== Proximity labelling at PSD95 versus non-transduced controls in mouse cortical neurons ==

Mouse cortical neurons expressed TurboID, a promiscuous biotin ligase, fused to the postsynaptic scaffold PSD95 (Dlg4). Their streptavidin pull-downs were compared with pull-downs from tissue that received no virus. The control captures only naturally biotinylated proteins and proteins that bind the beads nonspecifically.

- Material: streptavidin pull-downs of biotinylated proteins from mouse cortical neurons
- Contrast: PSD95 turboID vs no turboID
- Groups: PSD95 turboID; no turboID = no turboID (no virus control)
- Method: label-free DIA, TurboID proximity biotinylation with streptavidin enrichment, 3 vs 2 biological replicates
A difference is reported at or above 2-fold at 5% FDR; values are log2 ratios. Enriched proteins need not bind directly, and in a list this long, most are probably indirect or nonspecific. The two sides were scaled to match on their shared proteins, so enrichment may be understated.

Of 2001 proteins compared, 160 were enriched.

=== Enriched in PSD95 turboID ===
- Begain (Brain-enriched guanylate kinase-associated protein) — +5.2, 3/3 agree
- Dlg4 (Disks large homolog 4) — +5.2, 3/3 agree
- Dlgap4 (Disks large-associated protein 4) — +5.2, 3/3 agree
- Syngap1 (Ras/Rap GTPase-activating protein SynGAP) — +5.0, 3/3 agree
- Dlgap1 (Disks large-associated protein 1) — +4.8, 3/3 agree
- Dlgap2 (Disks large-associated protein 2) — +4.8, 3/3 agree
- Adgrb1 (Adhesion G protein-coupled receptor B1) — +4.6, 3/3 agree
- Shank2 (SH3 and multiple ankyrin repeat domains protein 2) — +4.6, 3/3 agree
- Cdkl5 (Cyclin-dependent kinase-like 5) — +4.4, 3/3 agree
- Dlg2 (Disks large homolog 2) — +4.4, 3/3 agree
- Baiap2 (BAR/IMD domain-containing adapter protein 2) — +4.4, 3/3 agree
- Snca (Alpha-synuclein) — +4.3, 3/3 agree
- Shank3 (SH3 and multiple ankyrin repeat domains protein 3) — +4.3, 3/3 agree
- Grin2a (Glutamate receptor ionotropic, NMDA 2A) — +4.1, 3/3 agree
- Dlgap3 (Disks large-associated protein 3) — +4.1, 3/3 agree
- Elfn2 (Protein phosphatase 1 regulatory subunit 29) — +4.1, 3/3 agree
- Grin2b (Glutamate receptor ionotropic, NMDA 2B) — +4.0, 3/3 agree
- Cnksr2 (Connector enhancer of kinase suppressor of ras 2) — +3.9, 3/3 agree
- Lrrc7 (Leucine-rich repeat-containing protein 7) — +3.8, 3/3 agree
- Edc3 (Enhancer of mRNA-decapping protein 3) — +3.7, 3/3 agree
- Lzts3 (Leucine zipper putative tumor suppressor 3) — +3.6, 3/3 agree
- Dlg3 (Disks large homolog 3) — +3.5, 3/3 agree
- Agfg1 (Arf-GAP domain and FG repeat-containing protein 1) — +3.5, 3/3 agree
- Shank1 (SH3 and multiple ankyrin repeat domains protein 1) — +3.5, 3/3 agree
- Iqsec2 (IQ motif and SEC7 domain-containing protein 2) — +3.5, 3/3 agree
- Sncb (Beta-synuclein) — +3.4, 3/3 agree
- Plekha6 (Pleckstrin homology domain-containing family A member 6) — +3.3, 3/3 agree
- Anks1b (Ankyrin repeat and sterile alpha motif domain-containing protein 1B) — +3.3, 3/3 agree
- Jcad (Junctional cadherin 5-associated protein) — +3.2, 3/3 agree
- Dock3 (Dedicator of cytokinesis protein 3) — +3.1, 3/3 agree
- Tbr1 (T-box brain protein 1) — +3.0, 3/3 agree
- Adgrb3 (Adhesion G protein-coupled receptor B3) — +3.0, 3/3 agree
- Prickle2 (Prickle-like protein 2) — +2.9, 3/3 agree
- Phactr1 (Phosphatase and actin regulator 1) — +2.9, 3/3 agree
- Cyld (Ubiquitin carboxyl-terminal hydrolase CYLD) — +2.9, 3/3 agree
- Trim9 (E3 ubiquitin-protein ligase TRIM9) — +2.8, 3/3 agree
- Synrg (Synergin gamma) — +2.7, 3/3 agree
- Dab2ip (Disabled homolog 2-interacting protein) — +2.7, 3/3 agree
- Frmpd4 (FERM and PDZ domain-containing protein 4) — +2.6, 3/3 agree
- Cacng8 (Voltage-dependent calcium channel gamma-8 subunit) — +2.5, 3/3 agree
- Gucy1a2 (Guanylate cyclase) — +2.5, 3/3 agree
- Shisa7 (Protein shisa-7) — +2.5, 3/3 agree
- Ctnnd2 (Catenin delta-2) — +2.5, 3/3 agree
- Tjp1 (Tight junction protein 1) — +2.5, 3/3 agree
- Arhgap39 (Rho GTPase-activating protein 39) — +2.4, 3/3 agree
- Cacng2 (Voltage-dependent calcium channel gamma-2 subunit) — +2.4, 3/3 agree
- Dzank1 (Double zinc ribbon and ankyrin repeat-containing protein 1) — +2.3, 3/3 agree
- Plppr4 (Phospholipid phosphatase-related protein type 4) — +2.3, 3/3 agree
- Dlg1 (Disks large homolog 1) — +2.3, 3/3 agree
- Cit (Citron Rho-interacting kinase) — +2.2, 3/3 agree
- Tnik (Traf2 and NCK-interacting protein kinase) — +2.2, 3/3 agree
- Sorbs1 (Sorbin and SH3 domain-containing protein 1) — +2.0, 3/3 agree
- Magi2 (Membrane-associated guanylate kinase, WW and PDZ domain-containing protein 2) — +2.0, 3/3 agree
- Sipa1l1 (Signal-induced proliferation-associated 1-like protein 1) — +2.0, 3/3 agree
- Eif4b (Eukaryotic translation initiation factor 4B) — +2.0, 3/3 agree
- Nlgn2 (Neuroligin-2) — +2.0, 3/3 agree
- Cc2d1a (Coiled-coil and C2 domain-containing protein 1A) — +2.0, 3/3 agree
- Arhgap32 (Rho GTPase-activating protein 32) — +1.9, 3/3 agree
- Iqsec1 (IQ motif and SEC7 domain-containing protein 1) — +1.9, 3/3 agree
- Dock4 (Dedicator of cytokinesis protein 4) — +1.9, 3/3 agree
- Tmem132b (Transmembrane protein 132B) — +1.9, 3/3 agree
- Sh3pxd2a (SH3 and PX domain-containing protein 2A) — +1.9, 3/3 agree
- Asap1 (Arf-GAP with SH3 domain, ANK repeat and PH domain-containing protein 1) — +1.9, 3/3 agree
- Adam22 (Disintegrin and metalloproteinase domain-containing protein 22) — +1.8, 3/3 agree
- Homer1 (Homer protein homolog 1) — +1.8, 3/3 agree
- Mink1 (Misshapen-like kinase 1) — +1.8, 3/3 agree
- Irs2 (Insulin receptor substrate 2) — +1.8, 3/3 agree
- Cacng3 (Voltage-dependent calcium channel gamma-3 subunit) — +1.8, 3/3 agree
- Map1a (Microtubule-associated protein 1A) — +1.8, 3/3 agree
- Srcin1 (SRC kinase signaling inhibitor 1) — +1.7, 3/3 agree
- Rasal2 (RAS protein activator-like 2) — +1.7, 3/3 agree
- Cct8 (T-complex protein 1 subunit theta) — +1.7, 3/3 agree
- Lzts1 (Leucine zipper putative tumor suppressor 1) — +1.7, 3/3 agree
- Ajm1 (Apical junction component 1 homolog) — +1.7, 3/3 agree
- Tanc2 (Protein TANC2) — +1.7, 3/3 agree
- Ablim1 (Actin-binding LIM protein 1) — +1.7, 3/3 agree
- Dmtn (Dematin) — +1.6, 3/3 agree
- Plekha5 (Pleckstrin homology domain-containing, family A member 5) — +1.6, 3/3 agree
- Cttn (Src substrate cortactin) — +1.6, 3/3 agree
- Iqsec3 (IQ motif and SEC7 domain-containing protein 3) — +1.5, 3/3 agree
- Magi1 (Membrane-associated guanylate kinase, WW and PDZ domain-containing protein 1) — +1.5, 3/3 agree
- Apc (Adenomatous polyposis coli protein) — +1.5, 3/3 agree
- Kcnh5 (Voltage-gated delayed rectifier potassium channel KCNH5) — +1.4, 3/3 agree
- Lmtk2 (Serine/threonine-protein kinase LMTK2) — +1.4, 3/3 agree
- Nebl (LIM zinc-binding domain-containing Nebulette) — +1.4, 3/3 agree
- Aatk (Serine/threonine-protein kinase LMTK1) — +1.4, 3/3 agree
- Pkp4 (Plakophilin-4) — +1.4, 3/3 agree
- Lypla2 (Acyl-protein thioesterase 2) — +1.3, 3/3 agree
- Pcdh9 (Protocadherin 9) — +1.3, 3/3 agree
- Vcpip1 (Deubiquitinating protein VCPIP1) — +1.3, 3/3 agree
- Pak5 (Serine/threonine-protein kinase PAK 5) — +1.3, 3/3 agree
- Erc2 (ERC protein 2) — +1.3, 3/3 agree
- Gria2 (Glutamate receptor 2) — +1.3, 3/3 agree
- Map4k3 (Mitogen-activated protein kinase kinase kinase kinase 3) — +1.3, 3/3 agree
- Ica1 (Islet cell autoantigen 1) — +1.2, 3/3 agree
- Ncam1 (Neural cell adhesion molecule 1) — +1.1, 3/3 agree
- Ddx3x (ATP-dependent RNA helicase DDX3X) — +1.1, 3/3 agree
- Epn2 (Epsin-2) — +1.1, 3/3 agree
- Picalm (Phosphatidylinositol-binding clathrin assembly protein) — +1.1, 3/3 agree
- Hycc2 (Hyccin 2) — +1.1, 3/3 agree
- Kalrn (Kalirin) — +1.1, 3/3 agree
- Rnf214 (RING finger protein 214) — +1.0, 3/3 agree
- Dtna (Dystrobrevin alpha) — +1.0, 3/3 agree
- Ank3 (Ankyrin-3) — +1.0, 3/3 agree

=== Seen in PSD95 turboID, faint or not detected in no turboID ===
- Ildr2 (Immunoglobulin-like domain-containing receptor 2) — 3/3 replicates
- Prickle1 (Prickle-like protein 1) — 3/3 replicates
- Neto2 (Neuropilin and tolloid-like protein 2) — 3/3 replicates
- Lrrc4c (Leucine-rich repeat-containing protein 4C) — 3/3 replicates
- Arc (Activity-regulated cytoskeleton-associated protein) — 3/3 replicates
- Gm42715 (Snf2-related CREBBP activator protein) — 3/3 replicates
- Hunk (Hormonally up-regulated neu tumor-associated kinase) — 3/3 replicates
- Diaph1 (Protein diaphanous homolog 1) — 3/3 replicates
- Frs3 (Fibroblast growth factor receptor substrate 3) — 3/3 replicates
- Epb41l4b (Band 4.1-like protein 4B) — 3/3 replicates
- Tamalin (General receptor for phosphoinositides 1-associated scaffold protein) — 3/3 replicates
- Ckm (Creatine kinase M-type) — 3/3 replicates
- Sh3rf1 (E3 ubiquitin-protein ligase SH3RF1) — 3/3 replicates
- Vta1 (Vacuolar protein sorting-associated protein VTA1 homolog) — 3/3 replicates
- Neto1 (Neuropilin and tolloid-like protein 1) — 3/3 replicates
- Slitrk3 (SLIT and NTRK-like protein 3) — 3/3 replicates
- Tdrd3 (Tudor domain-containing protein 3) — 3/3 replicates
- Metap2 (Methionine aminopeptidase 2) — 3/3 replicates
- Ajap1 (Adherens junction-associated protein 1) — 3/3 replicates
- Ddt (D-dopachrome decarboxylase) — 3/3 replicates
- Spata2 (Spermatogenesis-associated protein 2) — 3/3 replicates
- Dok6 (Docking protein 6) — 3/3 replicates
- Cpa4 (Carboxypeptidase A4) — 3/3 replicates
- Srp68 (Signal recognition particle subunit SRP68) — 3/3 replicates
- Pdzrn3 (E3 ubiquitin-protein ligase PDZRN3) — 3/3 replicates
- Lsm11 (U7 snRNA-associated Sm-like protein LSm11) — 3/3 replicates
- Il1rapl2 (X-linked interleukin-1 receptor accessory protein-like 2) — 3/3 replicates
- Elavl3 (ELAV-like protein 3) — 3/3 replicates
- Dnm2 (Dynamin-2) — 3/3 replicates
- Kcnj6 (G protein-activated inward rectifier potassium channel 2) — 3/3 replicates
- Dnah7a (Dynein, axonemal, heavy chain 7B) — 3/3 replicates
- Togaram1 (TOG array regulator of axonemal microtubules protein 1) — 3/3 replicates
- Grid2 (Glutamate receptor ionotropic, delta-2) — 3/3 replicates
- Ppp1r16b (Protein phosphatase 1 regulatory inhibitor subunit 16B) — 3/3 replicates
- Nyap1 (Neuronal tyrosine-phosphorylated phosphoinositide-3-kinase adapter 1) — 3/3 replicates
- Clint1 (Clathrin interactor 1) — 3/3 replicates
- Aida (Axin interactor, dorsalization-associated protein) — 3/3 replicates
- Cblb (E3 ubiquitin-protein ligase CBL-B) — 3/3 replicates
- Dact3 (Dapper homolog 3) — 3/3 replicates
- Dscam (Cell adhesion molecule DSCAM) — 3/3 replicates
- Ssr1 (Translocon-associated protein subunit alpha) — 3/3 replicates
- Cdh2 (Cadherin-2) — 3/3 replicates
- Stim1 (Stromal interaction molecule 1) — 3/3 replicates
- Slitrk2 (SLIT and NTRK-like protein 2) — 3/3 replicates
- Armc6 (Armadillo repeat-containing protein 6) — 3/3 replicates
- Ccdc50 (Coiled-coil domain-containing protein 50) — 3/3 replicates
- Creld1 (Protein disulfide isomerase Creld1) — 3/3 replicates
- Cpsf6 (Cleavage and polyadenylation specificity factor subunit 6) — 3/3 replicates
- Pcnx1 (Pecanex-like protein 1) — 3/3 replicates
- Gigyf2 (GRB10-interacting GYF protein 2) — 3/3 replicates
- Rc3h1 (Roquin-1) — 3/3 replicates
- Dctn3 (Dynactin subunit 3) — 3/3 replicates
- Stmn1 (Stathmin) — 3/3 replicates
- Gopc (Golgi-associated PDZ and coiled-coil motif-containing protein) — 3/3 replicates
- Washc2 (WASH complex subunit 2) — 3/3 replicates
- Asphd1 (Aspartate beta-hydroxylase domain-containing protein 1) — 3/3 replicates

The strongest enrichment falls on postsynaptic density scaffolds: Begain, Dlg4, Dlg2, Dlg3, Dlgap1 to Dlgap4, the Shank proteins, SynGAP and Lrrc7. NMDA receptor subunits Grin2a and Grin2b are also strongly enriched. Because the control has no biotin ligase at all, this comparison also picks up proteins labelled more generally in the cytoplasm, such as alpha- and beta-synuclein, so it is less specific than a comparison with a cytosolic TurboID.